Oryza sativa 7-dehydrocholesterol reductase (Os02g0465400)

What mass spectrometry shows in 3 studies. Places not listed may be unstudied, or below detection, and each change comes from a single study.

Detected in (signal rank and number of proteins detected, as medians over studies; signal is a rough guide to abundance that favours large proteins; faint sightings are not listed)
* shoot | no. 2000 of 4300 (1 study)
* shoot (Oryza sativa with Rhizoctonia solani) | no. 2100 of 4300 (1 study)
* seed | no. 2800 of 6000 (1 study)
* leaf | no. 4100 of 7700 (2 studies, 3700 to 4500)

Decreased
* leaves of two-week-old hydroponically grown rice plants | 150 mM NaCl (12 h) vs untreated | 2.1-fold (n=3)